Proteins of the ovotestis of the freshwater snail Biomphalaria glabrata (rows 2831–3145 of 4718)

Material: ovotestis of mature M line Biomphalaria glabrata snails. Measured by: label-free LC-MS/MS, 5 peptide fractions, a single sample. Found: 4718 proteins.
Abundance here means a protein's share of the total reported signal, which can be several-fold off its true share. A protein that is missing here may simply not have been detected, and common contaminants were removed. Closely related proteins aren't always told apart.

  106055421, Methyltransf_11 domain-containing protein — 16 ppm
  106053667, Tektin — 16 ppm
  106063567, Minor histocompatibility antigen H13 — 16 ppm
  106080217, Tubulin_C domain-containing protein — 16 ppm
  106052942, P-type domain-containing protein — 16 ppm
  106068380, ApaG domain-containing protein — 16 ppm
  106050796, Sulfotransferase domain-containing protein — 16 ppm
  A0A2C9K606, Aminotran_1_2 domain-containing protein — 16 ppm
  106051276, HTH myb-type domain-containing protein — 16 ppm
  106059564, Neurocalcin — 16 ppm
  106070533, Ubiquinone biosynthesis protein — 16 ppm
  106072640, Ribosomal protein S6 kinase — 16 ppm
  A0A2C9JZ81, Ras-related protein Rab-24 — 16 ppm
  A0A2C9M573, Small monomeric GTPase — 16 ppm
  A0A2C9JLD5, Trafficking protein particle complex subunit 11 — 16 ppm
  106074042, G protein-coupled receptor kinase — 16 ppm
  106065189, RanBD1 domain-containing protein — 16 ppm
  106063412, Uncharacterized protein — 16 ppm
  106061725, COesterase domain-containing protein — 16 ppm
  106052518, Protein kinase C — 16 ppm
  A0A2C9LN68, Programmed cell death protein 10-like isoform X2 — 16 ppm
  106059486, SHR-BD domain-containing protein — 16 ppm
  A0A2C9JH90, RFX-type winged-helix domain-containing protein — 16 ppm
  106056050, DUF1681 domain-containing protein — 16 ppm
  106050159, Glycosyl transferase family 25 domain-containing protein — 16 ppm
  A0A2C9JIZ3, Purple acid phosphatase — 16 ppm
  106062592, VPS35 endosomal protein sorting factor-like — 16 ppm
  106074652, Multifunctional methyltransferase subunit TRM112-like protein — 16 ppm
  106076579, Cytoplasmic FMR1-interacting protein — 16 ppm
  106065880, Activator of Hsp90 ATPase homologue 1/2-like C-terminal domain-containing protein — 16 ppm
  A0A2C9KCL7, Multiple PDZ domain protein — 16 ppm
  A0A2C9K6W6, RNA polymerase II subunit A C-terminal domain phosphatase — 16 ppm
  106078266, Caspase family p20 domain-containing protein — 16 ppm
  106079907, Armadillo repeat-containing domain-containing protein — 16 ppm
  106056552, EGF-like domain-containing protein — 16 ppm
  106070431, AIG1-type G domain-containing protein — 16 ppm
  106060173, Abhydrolase_3 domain-containing protein — 16 ppm
  A0A2C9JR89, Tryptophanyl-tRNA synthetase — 16 ppm
  A0A2C9JMQ4, 5-nucleotidase — 16 ppm
  A0A2C9KNH7, CTP_transf_like domain-containing protein — 16 ppm
  A0A2C9LRK9, ANK_REP_REGION domain-containing protein — 16 ppm
  106065169, Uncharacterized protein — 16 ppm
  106056930, Large ribosomal subunit protein uL14m — 16 ppm
  106051935, AlbA_2 domain-containing protein — 16 ppm
  A0A2C9KK62, Sema domain-containing protein — 16 ppm
  106067583, Rootletin-like coiled-coil domain-containing protein — 16 ppm
  106052158, A_deaminase domain-containing protein — 16 ppm
  106053140, Uncharacterized protein — 16 ppm
  106069784, Protein tweety homolog — 16 ppm
  106055706, Integral membrane protein 2 — 16 ppm
  106078214, GPI inositol-deacylase — 16 ppm
  A0A2C9JG30, Protein kinase domain-containing protein — 15 ppm
  A0A2C9JKR1, Mannanase — 15 ppm
  106071443, Bee-milk protein — 15 ppm
  106056809, CNH domain-containing protein — 15 ppm
  A0A2C9JKE8, Phosphatase and actin regulator 1-like isoform X3 — 15 ppm
  106078723, tRNA (cytosine(34)-C(5))-methyltransferase — 15 ppm
  A0A2C9L9C3, Peroxisomal-dienoyl-reductase-like protein — 15 ppm
  106072146, Importin N-terminal domain-containing protein — 15 ppm
  A0A2C9LAH1, AD domain-containing protein — 15 ppm
  106055987, N-acetyltransferase domain-containing protein — 15 ppm
  106069160, Pre-mRNA-processing factor 31 — 15 ppm
  A0A2C9LYQ4, TOG domain-containing protein — 15 ppm
  106078946, Large ribosomal subunit protein bL32m — 15 ppm
  106054478, Arsenical pump-driving ATPase — 15 ppm
  A0A2C9LBN6, Uncharacterized protein — 15 ppm
  106075637, Uncharacterized protein LOC106075637 — 15 ppm
  106079336, N6-L-threonylcarbamoyladenine synthase — 15 ppm
  106064554, tRNA-synt_1g domain-containing protein — 15 ppm
  106060572, V-SNARE coiled-coil homology domain-containing protein — 15 ppm
  106073360, Cytochrome P450 — 15 ppm
  A0A2C9JH08, Cilia- and flagella-associated protein 276-like isoform X1 — 15 ppm
  106050982, TNF receptor-associated factor — 15 ppm
  106070753, Choline kinase N-terminal domain-containing protein — 15 ppm
  A0A2C9K9U4, Polypyrimidine tract-binding protein 2-like isoform X8 — 15 ppm
  106062202, Ig-like domain-containing protein — 15 ppm
  A0A2C9KWV7, IgGFc_binding domain-containing protein — 15 ppm
  A0A2C9M877, Tektin — 15 ppm
  A0A2C9KWB2, Transmembrane protein 214 — 15 ppm
  106068664, SKIP_SNW domain-containing protein — 15 ppm
  106078889, PKS_ER domain-containing protein — 15 ppm
  106063369, 39S ribosomal protein L50, mitochondrial — 15 ppm
  106054123, RIB43A-like with coiled-coils protein 2 — 15 ppm
  A0A2C9LTA2, Aminotran_5 domain-containing protein — 15 ppm
  106062683, FIST C-domain domain-containing protein — 15 ppm
  106077051, 5_nucleotid_C domain-containing protein — 15 ppm
  A0A2C9KFW6, WD_REPEATS_REGION domain-containing protein — 15 ppm
  106063370, RRM domain-containing protein — 15 ppm
  106067848, RING-type domain-containing protein — 15 ppm
  106079354, U1 small nuclear ribonucleoprotein 70 kDa — 15 ppm
  106061548, Gamma-glutamyltransferase — 15 ppm
  106070505, Structural maintenance of chromosomes protein — 15 ppm
  A0A2C9JW73, Glutathione peroxidase — 15 ppm
  A0A2C9K7Q5, Protein PTHB1 — 15 ppm
  106055226, Uncharacterized protein — 15 ppm
  106066883, WD_REPEATS_REGION domain-containing protein — 15 ppm
  A0A2C9K600, ENTH domain-containing protein — 15 ppm
  106077481, C-type lectin domain-containing protein — 15 ppm
  106057263, Armadillo repeat-containing protein 4 — 15 ppm
  106054586, BTB domain-containing protein — 15 ppm
  A0A2C9JC58, UBC core domain-containing protein — 15 ppm
  106073103, Vacuolar protein sorting-associated protein 45 — 15 ppm
  106055843, Caspase-3-like — 15 ppm
  A0A2C9KTF2, CHCH domain-containing protein — 15 ppm
  A0A2C9JCS3, Conserved oligomeric Golgi complex subunit 5 — 15 ppm
  106070284, E3 ubiquitin protein ligase — 15 ppm
  106078531, Uncharacterized protein — 15 ppm
  106054786, Endoglucanase — 15 ppm
  106053017, Uncharacterized protein — 15 ppm
  A0A2C9JKK1, ClpX-type ZB domain-containing protein — 15 ppm
  106078176, RRM domain-containing protein — 15 ppm
  106069803, G protein-coupled receptor kinase — 15 ppm
  106072240, CTP synthase — 15 ppm
  A0A2C9K1G2, Dihydroorotate dehydrogenase (quinone), mitochondrial — 15 ppm
  106056178, 17-beta-hydroxysteroid dehydrogenase 14 — 15 ppm
  106066302, ML domain-containing protein — 15 ppm
  A0A2C9JVE6, methenyltetrahydrofolate cyclohydrolase — 15 ppm
  106063684, Peptidyl-prolyl cis-trans isomerase E — 15 ppm
  A0A2C9KXK9, Uncharacterized protein — 15 ppm
  106068081, Uncharacterized protein — 14 ppm
  A0A2C9KJV2, C-type lectin domain-containing protein — 14 ppm
  106060295, Ribosomal RNA-processing protein 4 — 14 ppm
  A0A2C9K3A5, PPM-type phosphatase domain-containing protein — 14 ppm
  A0A2C9LAV7, Uncharacterized protein LOC106052713 isoform X1 — 14 ppm
  106058218, Paraoxonase — 14 ppm
  106062175, Zinc finger protein ZPR1 — 14 ppm
  106069837, Intraflagellar transport protein 56 — 14 ppm
  106059536, GST C-terminal domain-containing protein — 14 ppm
  106070661, PPM-type phosphatase domain-containing protein — 14 ppm
  106073890, Uncharacterized protein — 14 ppm
  106070653, Chorein N-terminal domain-containing protein — 14 ppm
  A0A2C9KVY2, SMP-30/Gluconolactonase/LRE-like region domain-containing protein — 14 ppm
  106050493, Receptor ligand binding region domain-containing protein — 14 ppm
  106074352, Complex I-B14 — 14 ppm
  A0A2C9LNY6, Ig-like domain-containing protein — 14 ppm
  A0A2C9JSK5, ADP-ribosyl cyclase/cyclic ADP-ribose hydrolase — 14 ppm
  106073984, Acyl-CoA dehydrogenase 6 — 14 ppm
  A0A2C9JJA6, HEAT repeat-containing protein 5A — 14 ppm
  A0A2C9LEZ7, Lysophospholipase — 14 ppm
  106069055, C3H1-type domain-containing protein — 14 ppm
  106059563, Neuronal calcium sensor 2-like — 14 ppm
  106052097, TBC1 domain family member 9B-like isoform X1 — 14 ppm
  106057430, Leucine zipper and CTNNBIP1 domain-containing protein — 14 ppm
  106056891, Xanthine dehydrogenase — 14 ppm
  106072965, Cadherin domain-containing protein — 14 ppm
  106078156, NFACT RNA-binding domain-containing protein — 14 ppm
  A0A2C9L762, PDZ domain-containing protein — 14 ppm
  A0A2C9JUU6, ATP-binding domain-containing protein 4 — 14 ppm
  A0A2C9LGF0, JmjC domain-containing protein — 14 ppm
  106077987, Ras-related protein Rab-25 — 14 ppm
  106054574, Prosaposin — 14 ppm
  A0A2C9JTJ9, EF-hand domain-containing protein — 14 ppm
  106069041, WD_REPEATS_REGION domain-containing protein — 14 ppm
  106058383, Death domain-containing protein — 14 ppm
  A0A2C9M422, Uncharacterized protein — 14 ppm
  106056597, M20_dimer domain-containing protein — 14 ppm
  106063084, Reelin domain-containing protein — 14 ppm
  A0A2C9KR92, Uncharacterized protein — 14 ppm
  A0A2C9LB66, WW domain-containing protein — 14 ppm
  A0A2C9LFP1, TATA element modulatory factor 1 TATA binding domain-containing protein — 14 ppm
  106072246, WD repeat-containing protein 92 — 14 ppm
  106061481, 39S ribosomal protein L30, mitochondrial — 14 ppm
  106054440, Protein XRP2 — 14 ppm
  106067027, SH3 domain-binding glutamic acid-rich-like protein — 14 ppm
  106057328, Phosphatidylinositol-3,5-bisphosphate 3-phosphatase — 14 ppm
  106059483, Intermembrane lipid transfer protein VPS13-like C-terminal domain-containing protein — 14 ppm
  106058353, Histone chaperone asf1b-B-like — 14 ppm
  106069349, beta-glucosidase — 14 ppm
  106057615, Rab-like protein 2A — 14 ppm
  106072334, Uncharacterized protein — 14 ppm
  A0A2C9JBR6, Thioredoxin domain-containing protein — 14 ppm
  A0A2C9JK07, Aldose 1-epimerase — 14 ppm
  A0A2C9JQK2, DUF1624 domain-containing protein — 14 ppm
  106070385, Uncharacterized protein — 14 ppm
  106058281, phosphoglycerate mutase (2,3-diphosphoglycerate-dependent) — 14 ppm
  106064682, PHB domain-containing protein — 14 ppm
  106058854, E3 ubiquitin-protein ligase — 14 ppm
  A0A2C9KDB6, Talin IBS2B domain-containing protein — 14 ppm
  A0A2C9JJQ1, SAP domain-containing protein — 14 ppm
  106064433, Ras-related GTP-binding protein — 14 ppm
  106065855, VWFA domain-containing protein — 14 ppm
  106068442, Peptidyl-prolyl cis-trans isomerase — 14 ppm
  106065574, E3 ubiquitin-protein ligase — 14 ppm
  106068044, Tudor domain-containing protein — 14 ppm
  106074127, Uncharacterized protein — 14 ppm
  A0A2C9JR79, SH3 domain-containing protein — 14 ppm
  A0A2C9KAY6, Uncharacterized protein — 14 ppm
  106057564, H/ACA ribonucleoprotein complex subunit — 14 ppm
  A0A2C9LFD5, EF-hand domain-containing protein — 14 ppm
  106066749, Peptidase_M13 domain-containing protein — 14 ppm
  106065426, Ig-like domain-containing protein — 14 ppm
  FREPJ2, Fibrinogen-related protein J2 — 14 ppm
  106070689, Dynactin subunit 4 — 14 ppm
  106067977, Nuclear pore complex protein Nup88 — 14 ppm
  106074370, Macro domain-containing protein — 14 ppm
  A0A2C9KU21, C-type lectin domain-containing protein — 14 ppm
  106062148, Uncharacterized protein — 14 ppm
  106051585, Sm protein F — 14 ppm
  106070115, RPOLD domain-containing protein — 14 ppm
  106078643, Uncharacterized protein — 14 ppm
  A0A2C9LY53, SCP domain-containing protein — 14 ppm
  106052123, Glutamine--fructose-6-phosphate transaminase (isomerizing) — 14 ppm
  A0A2C9JL11, Uncharacterized protein — 13 ppm
  106069802, 39S ribosomal protein L59, mitochondrial — 13 ppm
  A0A2C9KBP5, SWIRM domain-containing protein — 13 ppm
  106059984, UBA domain-containing protein — 13 ppm
  106050655, Uncharacterized protein — 13 ppm
  106065808, Carboxylesterase type B domain-containing protein — 13 ppm
  106076349, WD_REPEATS_REGION domain-containing protein — 13 ppm
  106074806, Cadherin domain-containing protein — 13 ppm
  106055534, Aminopeptidase — 13 ppm
  A0A2C9M9H2, Uncharacterized protein — 13 ppm
  A0A2C9K9B1, ABC-type glutathione-S-conjugate transporter — 13 ppm
  106053950, Uncharacterized protein — 13 ppm
  A0A2C9JIN6, FACT complex subunit — 13 ppm
  A0A2C9L3Z5, Leucine zipper transcription factor-like protein 1 — 13 ppm
  106075122, DUF5110 domain-containing protein — 13 ppm
  106073623, Uncharacterized protein — 13 ppm
  106058060, COesterase domain-containing protein — 13 ppm
  106057630, HpcH_HpaI domain-containing protein — 13 ppm
  106071555, Phosphatase tensin-type domain-containing protein — 13 ppm
  106054374, Target of Nesh-SH3/FNDC1 C-terminal domain-containing protein — 13 ppm
  A0A2C9LQ12, Uncharacterized protein LOC106062304 isoform X2 — 13 ppm
  106053098, G kinase-anchoring protein 1 — 13 ppm
  106055886, Uncharacterized protein — 13 ppm
  106066188, Saposin B-type domain-containing protein — 13 ppm
  106062965, CYTOSOL_AP domain-containing protein — 13 ppm
  106060677, Glyco_18 domain-containing protein — 13 ppm
  A0A2C9JRP9, Uncharacterized protein — 13 ppm
  106068441, Amino acid permease/ SLC12A domain-containing protein — 13 ppm
  106080328, Archease domain-containing protein — 13 ppm
  106077070, LolA-like domain-containing protein — 13 ppm
  106068144, Phospholipid scramblase — 13 ppm
  106054699, Cytosolic Fe-S cluster assembly factor NUBP2 homolog — 13 ppm
  106063896, Cadherin domain-containing protein — 13 ppm
  106060606, Caspase family p20 domain-containing protein — 13 ppm
  106074587, Cytochrome P450 — 13 ppm
  106080073, Uncharacterized protein — 13 ppm
  106061390, Peptidase_M3 domain-containing protein — 13 ppm
  106057310, SHSP domain-containing protein — 13 ppm
  106080093, Rab-GAP TBC domain-containing protein — 13 ppm
  A0A2C9L2P9, Uncharacterized protein LOC106060641 isoform X3 — 13 ppm
  106070907, Phosphorylase kinase — 13 ppm
  106055750, Ras-related C3 botulinum toxin substrate 1-like — 13 ppm
  A0A2C9K3M7, Rab-like protein 3 — 13 ppm
  106051744, Aldo_ket_red domain-containing protein — 13 ppm
  106078202, WD_REPEATS_REGION domain-containing protein — 13 ppm
  106053148, Uncharacterized protein — 13 ppm
  106050893, Claudin — 13 ppm
  106060405, Beta-1,4-galactosyltransferase — 13 ppm
  A0A2C9KC97, Oxysterol-binding protein — 13 ppm
  106069194, Prefoldin subunit 5-like — 13 ppm
  106060982, Trimeric intracellular cation channel type 1B.1-like isoform X1 — 13 ppm
  106069782, A_deaminase domain-containing protein — 13 ppm
  106051061, Autophagy-related protein 27 — 13 ppm
  106058982, ANK_REP_REGION domain-containing protein — 13 ppm
  106050185, Group XV phospholipase A2 — 13 ppm
  106078602, Uncharacterized protein — 13 ppm
  106051584, GHL10 domain-containing protein — 13 ppm
  106057076, V-type proton ATPase subunit a — 13 ppm
  106060247, RUN and FYVE domain-containing protein 4 — 13 ppm
  106079314, CARMIL pleckstrin homology domain-containing protein — 13 ppm
  106054606, Small ribosomal subunit protein mS39 — 13 ppm
  106069846, 28S ribosomal protein S17, mitochondrial-like — 13 ppm
  106062776, Metastasis-associated protein MTA1 — 13 ppm
  106052136, Uracil phosphoribosyltransferase homolog — 13 ppm
  106080118, Protein kinase domain-containing protein — 13 ppm
  A0A2C9LP37, Sulfotransfer_1 domain-containing protein — 13 ppm
  106060839, Thioredoxin domain-containing protein — 13 ppm
  106054889, MYND-type domain-containing protein — 13 ppm
  106067836, Calmodulin — 13 ppm
  106057147, U2 snRNP-associated SURP motif-containing protein — 13 ppm
  106078863, Uncharacterized protein — 13 ppm
  106058259, Guanylate cyclase — 13 ppm
  A0A2C9LDI0, Uncharacterized protein — 13 ppm
  A0A2C9KDP2, Adenosine kinase — 13 ppm
  106063568, Calcyphosin-like protein — 13 ppm
  A0A2C9JKT9, Suf domain-containing protein — 13 ppm
  106071297, Galectin — 13 ppm
  A0A2C9LKB3, AIG1-type G domain-containing protein — 12 ppm
  106061763, DAO domain-containing protein — 12 ppm
  106068288, L-fucokinase domain-containing protein — 12 ppm
  106067683, THO complex subunit 5 homolog — 12 ppm
  106060797, Uncharacterized protein — 12 ppm
  106059719, Uncharacterized protein — 12 ppm
  106051989, Uncharacterized protein — 12 ppm
  106054681, Amino_oxidase domain-containing protein — 12 ppm
  A0A2C9L9A8, SH2 domain-containing protein — 12 ppm
  106079043, Beta-1-syntrophin-like — 12 ppm
  106053810, Peptidase_M13_N domain-containing protein — 12 ppm
  106067436, AMP-binding enzyme C-terminal domain-containing protein — 12 ppm
  106077617, Cilia- and flagella-associated protein 57 — 12 ppm
  106065898, Peptidase M12B domain-containing protein — 12 ppm
  106059902, Glutamine-dependent NAD(+) synthetase — 12 ppm
  106060015, Geranylgeranyl transferase type I subunit beta — 12 ppm
  106065510, Uncharacterized protein — 12 ppm
  106072121, PPM-type phosphatase domain-containing protein — 12 ppm
  106079755, Epimerase domain-containing protein — 12 ppm
  106053382, Uncharacterized protein — 12 ppm
  106077971, Uncharacterized protein — 12 ppm
  106058029, Nudix hydrolase domain-containing protein — 12 ppm
  A0A2C9LXT3, MoCF_biosynth domain-containing protein — 12 ppm
  106078848, Eukaryotic translation initiation factor 4E type 3 — 12 ppm
  106054407, IgGFc-binding protein N-terminal domain-containing protein — 12 ppm
  106059608, Nsp1_C domain-containing protein — 12 ppm
  A0A2C9JLM4, Alpha/beta hydrolase fold-3 domain-containing protein — 12 ppm
  106063747, PBPe domain-containing protein — 12 ppm
  106073011, HP domain-containing protein — 12 ppm
  106069330, Late endosomal/lysosomal adaptor and MAPK and MTOR activator 1 — 12 ppm
  106076920, Uridine/cytidine kinase — 12 ppm
  106053778, Cytohesin-1 — 12 ppm
  106079033, Glycoprotein-N-acetylgalactosamine 3-beta-galactosyltransferase 1 — 12 ppm
  106058617, Lysophosphatidic acid phosphatase type 6-like — 12 ppm
  106058388, PDZ domain-containing protein — 12 ppm
  106079628, Protein MON2 homolog — 12 ppm